Title: Homo sapiens Protein PRRC1 (PRRC1) [Q96M27] (entries 1 to 272 of 818)

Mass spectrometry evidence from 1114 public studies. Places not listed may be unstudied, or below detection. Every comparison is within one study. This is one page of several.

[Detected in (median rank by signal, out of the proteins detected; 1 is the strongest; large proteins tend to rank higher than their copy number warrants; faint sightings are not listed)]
• DKFZ-BT66 cells [rank 200 of 5700 (1 study)]
• DKFZ-BT40 cells [rank 210 of 5600 (1 study)]
• jejunal enterocytes [rank 420 of 6200 (1 study)]
• osteoblasts [rank 490 of 7100 (1 study)]
• jejunal mucosa [rank 480 of 6400 (1 study)]
• pericytes (Homo sapiens with Severe acute respiratory syndrome coronavirus 2) [rank 600 of 6500 (1 study)]
• articular chondrocytes [rank 640 of 7200 (1 study)]
• BJ fibroblasts [rank 380 of 2500 (1 study)]
• rectal cancer [rank 480 of 4000 (1 study)]
• pericytes (Homo sapiens with Human immunodeficiency virus 1 with Severe acute respiratory syndrome coronavirus 2) [rank 620 of 6500 (1 study)]
• pericytes [rank 630 of 6500 (1 study)]
• MDA-MB-415 cells [rank 500 of 4000 (1 study)]
• jejunal enteroids [rank 720 of 6700 (1 study)]
• IMR-90 cells [rank 790 of 7500 (1 study)]
• SW1463 cells [rank 900 of 8600 (1 study)]
• pancreatic neuroendocrine neoplasm [rank 830 of 7000 (1 study)]
• Merkel cell carcinoma xenograft tumor (Homo sapiens with Mus musculus) [rank 1000 of 11000 (1 study)]
• pancreatic duct-like organoids [rank 750 of 5200 (2 studies, 560 to 940)]
• intestinal organoid monolayers (Homo sapiens with microbial community) [rank 870 of 6300 (1 study)]
• imBMEP-A cells [rank 650 of 3500 (1 study)]
• air-liquid interface bronchial epithelial cultures (Homo sapiens with Rhinovirus C) [rank 490 of 1900 (1 study)]
• intestinal epithelial cell monolayers [rank 880 of 5500 (1 study)]
• Ishikawa cells [rank 870 of 5400 (2 studies)]
• metastatic tumor [rank 540 of 2100 (1 study)]
• endometrium [rank 760 of 4000 (1 study)]
• Calu-3 cells (Homo sapiens with Severe acute respiratory syndrome coronavirus 2) [rank 1000 of 7400 (4 studies, 910 to 1400)]
• OKF6/TERT1 cells [rank 780 of 4100 (1 study)]
• osteosarcoma cells [rank 1000 of 7100 (1 study)]
• HFFF-TERT fibroblasts [rank 1000 of 6900 (2 studies, 970 to 1100)]
• SNU-387 cells [rank 1000 of 6300 (2 studies, 950 to 1000)]
• SEM cells [rank 1100 of 8100 (1 study)]
• SNU-C5 cells (Homo sapiens with Escherichia coli) [rank 1200 of 9100 (1 study)]
• Calu-3 cells [rank 1100 of 7400 (2 studies, 890 to 1300)]
• liver sinusoidal endothelial cells [rank 1100 of 6800 (1 study)]
• retinal pigment epithelium [rank 1100 of 7100 (1 study)]
• cartilage chondrocytes [rank 720 of 3100 (1 study)]
• MNT-1 cells [rank 990 of 5800 (2 studies, 490 to 1500)]
• HFFF-TERT fibroblasts (Homo sapiens with Vaccinia virus) [rank 1100 of 6900 (2 studies, 1000 to 1200)]
• SNU-C5 cells [rank 1200 of 8000 (1 study)]
• H441 cells [rank 1200 of 7600 (3 studies, 1100 to 1600)]
• pancreatic cancer cell lines [rank 800 of 3500 (1 study)]
• HFFF2 cells (Homo sapiens with Human betaherpesvirus 5) [rank 1100 of 6800 (1 study)]
• blood platelets [rank 770 of 3200 (3 studies, 140 to 860)]
• pancreatic tumor [rank 1200 of 7600 (3 studies, 650 to 1600)]
• bile duct [rank 940 of 4600 (1 study)]
• SNU-475 cells [rank 450 of 1000 (1 study)]
• bone marrow mesenchymal stem cells [rank 1000 of 5500 (2 studies, 560 to 1500)]
• bone marrow plasma cells [rank 990 of 4900 (2 studies, 500 to 1500)]
• induced hepatocytes [rank 1100 of 5900 (1 study)]
• MOLT-4 cells [rank 1100 of 5600 (2 studies, 940 to 1200)]
• MRC-5 cells (Homo sapiens with Simian adenovirus Y25 with Severe acute respiratory syndrome coronavirus 2) [rank 1100 of 5900 (1 study)]
• colon goblet cells [rank 1200 of 6800 (1 study)]
• MCF7-TR cells [rank 520 of 1300 (1 study)]
• BT-549 cells [rank 1100 of 5900 (4 studies, 870 to 1800)]
• fibroblasts (Homo sapiens with human cytomegalovirus) [rank 1200 of 6600 (1 study)]
• exocrine pancreas parenchyma [rank 720 of 2500 (1 study)]
• 293T cells (Homo sapiens with Severe acute respiratory syndrome coronavirus 2) [rank 1300 of 7600 (1 study)]
• HEL cells [rank 1100 of 5500 (1 study)]
• trophectoderm-like cells [rank 1400 of 8600 (1 study)]
• Flp-In 293 cells [rank 1300 of 7700 (1 study)]
• Huh7 cells (Homo sapiens with MERS coronavirus) [rank 1300 of 6900 (1 study)]
• olfactory neuroepithelial cells [rank 820 of 2900 (1 study)]
• luminal progenitor cells [rank 1200 of 5800 (1 study)]
• iPSC-derived dopaminergic neurons [rank 1400 of 8800 (1 study)]
• BJ-5ta cells [rank 1200 of 6400 (1 study)]
• KM12SM cells [rank 1300 of 6700 (1 study)]
• 293T cells [rank 1300 of 7600 (1 study)]
• differentiated neural progenitor cells [rank 1200 of 5900 (1 study)]
• LS180 cells [rank 1600 of 11000 (1 study)]
• enteroids [rank 1200 of 6300 (1 study)]
• hTERT-BJ-5ta fibroblasts [rank 760 of 2300 (1 study)]
• HFF-1 cells (Homo sapiens with Monkeypox virus) [rank 870 of 3000 (1 study)]
• giant cell tumor of bone cells [rank 1300 of 7000 (1 study)]
• Caco-2 cells (Homo sapiens with Severe acute respiratory syndrome coronavirus 2) [rank 1100 of 5100 (4 studies, 1000 to 1900)]
• RCC4 cells [rank 1300 of 6300 (1 study)]
• HFFF2 cells [rank 1300 of 6700 (1 study)]
• lymphoma cell lines [rank 1500 of 9100 (1 study)]
• EA.hy926 cells [rank 1400 of 7900 (2 studies)]
• valve interstitial cells [rank 1400 of 7600 (1 study)]
• SW1990 cells [rank 1300 of 7000 (1 study)]
• iPSC-derived endothelial cells [rank 1300 of 6700 (1 study)]
• BEAS-2B cells [rank 1100 of 5100 (2 studies, 1000 to 1300)]
• cholangiocytes [rank 1400 of 7500 (1 study)]
• Huh7 cells (Homo sapiens with SARS coronavirus) [rank 1300 of 6500 (1 study)]
• WI-38 cells [rank 810 of 2500 (1 study)]
• T-ALL cells [rank 1400 of 7500 (1 study)]
• kidney tubular epithelial cells [rank 1600 of 9200 (1 study)]
• placenta barrier model [rank 1400 of 7000 (1 study)]
• DAOY cells [rank 1300 of 5900 (2 studies, 500 to 2100)]
• LS1034 cells [rank 1500 of 7900 (1 study)]
• Huh7 cells [rank 1400 of 7200 (11 studies, middle half 1300 to 2700)]
• RPE1 cells [rank 1000 of 3800 (4 studies, 830 to 1500)]
• HMC3 cells [rank 1500 of 8100 (2 studies, 970 to 2000)]
• NCH82 cells [rank 850 of 2600 (1 study)]
• exocrine pancreas [rank 1300 of 5800 (2 studies, 1100 to 1500)]
• KM12C cells [rank 1400 of 6800 (1 study)]
• MV4-11 cells [rank 1300 of 6300 (6 studies, 670 to 2300)]
• prostate cancer organoids [rank 1400 of 7100 (1 study)]
• lymph node [rank 760 of 2000 (1 study)]
• Caco-2 cells [rank 1200 of 4900 (6 studies, 740 to 2100)]
• AC16 cells [rank 1400 of 6500 (2 studies)]
• RD cells [rank 1500 of 7700 (2 studies, 1200 to 1800)]
• HCC1937 cells [rank 1100 of 4100 (1 study)]
• cultured cancer cells [rank 1600 of 8300 (1 study)]
• mammary epithelial and breast cancer cell lines [rank 1100 of 4300 (1 study)]
• LS174T cells [rank 1200 of 4700 (2 studies, 590 to 1800)]
• hTERT RPE-1 cells [rank 1500 of 7100 (3 studies, 1300 to 2300)]
• renal proximal tubular epithelial cells (Homo sapiens with BK polyomavirus) [rank 1500 of 7500 (1 study)]
• hepatic stellate cells [rank 1400 of 6400 (1 study)]
• dermal lymphatic endothelial cells [rank 1200 of 4600 (1 study)]
• urothelial cells (Homo sapiens with BK polyomavirus) [rank 1500 of 7500 (1 study)]
• renal proximal tubular epithelial cells [rank 1500 of 7500 (1 study)]
• mesangial cells [rank 1500 of 6800 (1 study)]
• choroid plexus organoids [rank 1400 of 6300 (1 study)]
• urothelial cells [rank 1500 of 7500 (1 study)]
• SK-MEL-239 cells [rank 1200 of 4700 (1 study)]
• Huh7 cells (Homo sapiens with Severe acute respiratory syndrome coronavirus 2) [rank 1400 of 5900 (2 studies, 1300 to 1400)]
• cervical squamous cell carcinoma cells [rank 1400 of 6300 (1 study)]
• VL-17A cells [rank 1400 of 6100 (1 study)]
• BLM cells [rank 1600 of 7700 (1 study)]
• HMy2.C1R cells [rank 1600 of 7700 (1 study)]
• adipose-derived stem cells [rank 1000 of 3100 (1 study)]
• LX-2 cells [rank 1500 of 7300 (2 studies, 1400 to 1700)]
• pancreatic cancer cells [rank 1500 of 7000 (2 studies, 1000 to 2000)]
• SaOS-2 cells [rank 1300 of 5400 (2 studies, 720 to 2000)]
• LGG275 astrocytoma cells [rank 1300 of 5300 (1 study)]
• A549-hACE2 cells (Homo sapiens with Severe acute respiratory syndrome coronavirus 2) [rank 1500 of 6700 (1 study)]
• iPSC-derived neuronal cells [rank 1600 of 7600 (1 study)]
• dermal fibroblasts [rank 1400 of 5300 (10 studies, middle half 1300 to 1700)]
• AC16 cells (Homo sapiens with Severe acute respiratory syndrome coronavirus 2) [rank 1200 of 4400 (1 study)]
• K029A cells [rank 1500 of 6600 (1 study)]
• 1321N1 cells [rank 1900 of 11000 (1 study)]
• patient-derived tumoroids [rank 1500 of 6600 (1 study)]
• HPAC cells [rank 1500 of 6100 (1 study)]
• stratum corneum [rank 1100 of 3500 (1 study)]
• pancreas [rank 1100 of 3600 (6 studies, 890 to 1200)]
• Hs 578T cells [rank 1400 of 5600 (2 studies)]
• SK-BR-3 cells [rank 1400 of 5600 (3 studies, 1200 to 3200)]
• A549-hACE2 cells [rank 1500 of 6700 (1 study)]
• skin organoid epidermis [rank 1600 of 7100 (1 study)]
• U-87 MG cells [rank 1400 of 5200 (4 studies, 1200 to 3500)]
• memory T cells [rank 1400 of 5500 (1 study)]
• Jurkat cells [rank 1500 of 5900 (18 studies, middle half 1300 to 2000)]
• germinal vesicle oocytes [rank 1500 of 6000 (1 study)]
• Tig120 fibroblasts [rank 1100 of 3500 (1 study)]
• dermal microvascular endothelial cells [rank 1600 of 6700 (2 studies, 1200 to 1900)]
• hematopoietic stem cells [rank 1100 of 3500 (1 study)]
• blood outgrowth endothelial cells [rank 1800 of 8300 (1 study)]
• melanoma [rank 1700 of 7300 (3 studies, 1600 to 2400)]
• SK-MEL-147 cells [rank 1700 of 8000 (1 study)]
• skin fibroblasts [rank 1200 of 4100 (9 studies, middle half 800 to 1600)]
• HepAD38 cells [rank 1300 of 4400 (1 study)]
• T24 cells [rank 1700 of 7700 (2 studies, 1600 to 1900)]
• head and neck squamous cell carcinoma tumor [rank 1900 of 9200 (1 study)]
• low-grade serous ovarian carcinoma cell lines [rank 1400 of 5500 (1 study)]
• DLD-1 cells [rank 1300 of 4200 (8 studies, middle half 1000 to 1600)]
• stem cell-derived islets [rank 1300 of 4700 (1 study)]
• T47D cells [rank 1300 of 4300 (8 studies, middle half 1100 to 1700)]
• SK-MEL-28 cells [rank 1600 of 7000 (2 studies, 1500 to 1800)]
• fibroblasts [rank 1500 of 5700 (6 studies, 820 to 2400)]
• PC-3 cells [rank 1500 of 5800 (10 studies, middle half 1000 to 1800)]
• Ewing sarcoma cells [rank 1700 of 7300 (1 study)]
• cancer-associated fibroblasts [rank 1600 of 6700 (2 studies, 940 to 2300)]
• BT-20 cells [rank 1500 of 6000 (2 studies, 800 to 2300)]
• NCI-H2030 cells [rank 1500 of 5600 (2 studies, 1100 to 1900)]
• cultured breast cell line [rank 1700 of 6900 (1 study)]
• WM239A cells [rank 1700 of 7200 (1 study)]
• COR-L24 cells [rank 1800 of 8500 (1 study)]
• pancreatic islets [rank 1400 of 4700 (3 studies, 960 to 1900)]
• dental pulp stem cells [rank 1300 of 4400 (1 study)]
• bone marrow mesenchymal progenitor cells [rank 1200 of 3500 (1 study)]
• cardiac endothelial cells [rank 1800 of 8400 (1 study)]
• U1 cells (Homo sapiens with Human immunodeficiency virus 1) [rank 1600 of 6400 (1 study)]
• ovarian carcinoma [rank 1300 of 4400 (1 study)]
• KGN cells [rank 1300 of 4100 (3 studies, 1100 to 1600)]
• HaCaT cells [rank 1800 of 8400 (3 studies, 1800 to 4700)]
• primary hepatocytes [rank 1400 of 4900 (3 studies, 1100 to 1800)]
• liver endothelial cells [rank 1900 of 8400 (1 study)]
• meibomian gland carcinoma cells [rank 1200 of 3800 (1 study)]
• double-positive cells [rank 1500 of 5800 (1 study)]
• CD4+CCR6+ T cells [rank 1400 of 5000 (1 study)]
• pancreatic stellate cells [rank 1300 of 4200 (1 study)]
• CD8+ T cell clones [rank 1100 of 2800 (1 study)]
• Ewing sarcoma xenograft tumors (Homo sapiens with Mus musculus) [rank 1500 of 5600 (1 study)]
• fibroblasts (Homo sapiens with Human betaherpesvirus 5) [rank 1700 of 6900 (1 study)]
• iPSC-derived midbrain progenitor cells [rank 1700 of 6700 (1 study)]
• pancreatic stroma [rank 920 of 2000 (1 study)]
• B cells [rank 1400 of 4900 (2 studies, 1400 to 1500)]
• craniopharyngioma [rank 1500 of 5300 (1 study)]
• prostate tumor orthograft (Homo sapiens with Mus musculus) [rank 1100 of 3000 (1 study)]
• astrocytes (Homo sapiens with Severe acute respiratory syndrome coronavirus 2) [rank 1500 of 5600 (1 study)]
• breast tumor [rank 1300 of 4100 (7 studies, 1000 to 3100)]
• PNT1A cells [rank 1500 of 5300 (1 study)]
• colorectal tumor [rank 1500 of 5100 (4 studies, 1100 to 1900)]
• SW480 cells [rank 1700 of 6700 (8 studies, middle half 1500 to 1900)]
• cytotrophoblast progenitor cells [rank 1100 of 2900 (1 study)]
• HepG2 cells [rank 1600 of 6200 (19 studies, middle half 1400 to 1800)]
• skin tumor [rank 1700 of 6500 (1 study)]
• myoblasts (Homo sapiens with Zika virus) [rank 1200 of 3300 (1 study)]
• aortic endothelial cells [rank 1600 of 6100 (2 studies, 1400 to 1800)]
• MRC-5 cells [rank 1200 of 3500 (3 studies, 810 to 1500)]
• SK-N-BE(2)-C cells [rank 1400 of 4700 (1 study)]
• MO3.13 cells [rank 1200 of 3200 (1 study)]
• endothelial colony forming cells [rank 1900 of 8300 (1 study)]
• mature monocyte-derived dendritic cells (Homo sapiens with human herpesvirus 2) [rank 1300 of 3800 (1 study)]
• cancer cell lines [rank 1800 of 6900 (2 studies, 1600 to 1900)]
• menstrual blood-derived mesenchymal stem cells [rank 750 of 1300 (1 study)]
• Panc-1 cells [rank 1700 of 6600 (5 studies, 1600 to 1900)]
• 22Rv1 cells [rank 1500 of 5100 (9 studies, middle half 1300 to 1800)]
• myoblasts [rank 1100 of 2700 (2 studies, 1000 to 1200)]
• ileum [rank 1300 of 3500 (1 study)]
• mature monocyte-derived dendritic cells (Homo sapiens with human herpesvirus 1) [rank 1300 of 3800 (1 study)]
• lung [rank 1500 of 5300 (6 studies, 880 to 2900)]
• neurons [rank 1600 of 5800 (1 study)]
• HLE-B3 cells [rank 1500 of 4600 (1 study)]
• 2-cell embryo [rank 1700 of 6100 (1 study)]
• Panc 10.05 cells [rank 1600 of 5500 (1 study)]
• umbilical vein endothelial cells [rank 1600 of 5600 (4 studies, 1000 to 1700)]
• lung tumor [rank 1500 of 4700 (5 studies, 730 to 1900)]
• CD4+ T cells [rank 1900 of 7700 (3 studies, 1600 to 3800)]
• PEO1 cells [rank 1700 of 6300 (1 study)]
• HCT-15 cells [rank 1600 of 5900 (2 studies, 1100 to 2200)]
• honeycomb cyst airway [rank 1300 of 3500 (1 study)]
• LNCaP cells [rank 1500 of 5000 (8 studies, middle half 1400 to 1600)]
• fibroblasts (Homo sapiens with Murine respirovirus) [rank 1900 of 7300 (1 study)]
• synovial membrane [rank 1800 of 7000 (1 study)]
• monocyte-derived mature dendritic cells (Homo sapiens with Human alphaherpesvirus 2) [rank 1400 of 3900 (1 study)]
• astrocytes [rank 1500 of 4800 (2 studies, 1400 to 1600)]
• U251 cells [rank 1600 of 5400 (3 studies, 1600 to 2700)]
• cardiac fibroblasts [rank 1200 of 3200 (2 studies, 940 to 1500)]
• pheochromocytoma cells [rank 1300 of 3600 (1 study)]
• EBC-1 cells [rank 1800 of 7100 (1 study)]
• MCF7 cells [rank 1500 of 4600 (32 studies, middle half 1200 to 1800)]
• MM.1S cells [rank 1600 of 5600 (8 studies, middle half 1300 to 2300)]
• BeWo b30 cells [rank 1400 of 4000 (1 study)]
• iPS cells [rank 1400 of 3800 (4 studies, 980 to 1800)]
• MDA-MB-436 cells [rank 890 of 1600 (1 study)]
• OVCAR-3 cells [rank 2000 of 8700 (2 studies, 1900 to 2200)]
• AsPC-1 cells [rank 1600 of 5300 (2 studies, 1600 to 1700)]
• gingival fibroblasts (Homo sapiens with Human alphaherpesvirus 1) [rank 1600 of 5200 (1 study)]
• HUVEC [rank 1800 of 6500 (5 studies, 1400 to 1900)]
• ARPE-19 cells [rank 1800 of 6600 (2 studies, 1400 to 2200)]
• colon cancer cells [rank 1700 of 6100 (1 study)]
• glioblastoma cells [rank 1800 of 6400 (5 studies, 1400 to 2700)]
• iPSC-derived midbrain dopaminergic neurons [rank 1800 of 6800 (2 studies, 1700 to 2000)]
• neural progenitor cells [rank 1900 of 7300 (3 studies, 1700 to 2000)]
• SKOV3-IP1 cells [rank 1800 of 6300 (1 study)]
• NB1 cells [rank 2000 of 8300 (2 studies, 1400 to 2700)]
• hepatocytes [rank 1400 of 4100 (7 studies, 940 to 1800)]
• LNCaP AI cells [rank 1800 of 6700 (1 study)]
• A549 cells [rank 1800 of 6500 (24 studies, middle half 1400 to 2100)]
• PSN1 cells [rank 2100 of 8900 (1 study)]
• testis [rank 1700 of 5700 (1 study)]
• naive T cells [rank 1700 of 5400 (1 study)]
• MCF10A cells [rank 1700 of 6000 (8 studies, middle half 1500 to 2600)]
• conventional CD4+ T cells [rank 1200 of 3000 (1 study)]
• organotypic epidermis [rank 1800 of 6700 (1 study)]
• pluripotent stem cells [rank 1700 of 5600 (1 study)]
• astrocytes (Homo sapiens with Human immunodeficiency virus 1 with Severe acute respiratory syndrome coronavirus 2) [rank 1700 of 5600 (1 study)]
• pancreatic β-like cell spheroids [rank 1100 of 2400 (1 study)]
• iPSC-derived cardioids [rank 1500 of 4600 (1 study)]
• HFF-1 cells (Homo sapiens with Human betaherpesvirus 5) [rank 1600 of 5100 (1 study)]
• endometrial stromal cells [rank 810 of 1300 (1 study)]
• cerebral organoids [rank 1800 of 6100 (7 studies, 1300 to 2200)]
• small airway [rank 1200 of 2600 (1 study)]
• leukemic stem/progenitor cells [rank 2000 of 7800 (1 study)]
• 2102Ep cells [rank 1300 of 3200 (1 study)]
• coronary artery smooth muscle cells [rank 1400 of 3600 (2 studies, 1300 to 1500)]
• brain endothelial cells [rank 2100 of 8500 (1 study)]
• ovarian tumor [rank 2000 of 7300 (3 studies, 1300 to 2100)]
• embryoid bodies [rank 1900 of 7200 (1 study)]
• iPSC-derived microglia [rank 1900 of 6700 (2 studies, 1600 to 2100)]